## Btnl2 – Butyrophilin-like protein 2, Mus musculus

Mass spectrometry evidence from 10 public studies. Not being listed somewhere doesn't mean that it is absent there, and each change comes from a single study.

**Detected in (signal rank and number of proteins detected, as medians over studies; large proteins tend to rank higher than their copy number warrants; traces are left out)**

* small intestine epithelium  no. 1800 of 4900 (1 study)
* small intestine  no. 2200 of 6000 (2 studies, 1100 to 3300)
* jejunum  no. 2900 of 7600 (2 studies, 2400 to 3300)
* intestine  no. 2600 of 6000 (4 studies, 740 to 3300)

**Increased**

* mouse small intestinal organoids grown in culture; hymeglusin vs untreated control: 3.5x (n=3)
* small intestinal crypts of young mice; dietary restriction vs ad libitum feeding: 2.2x (n=4)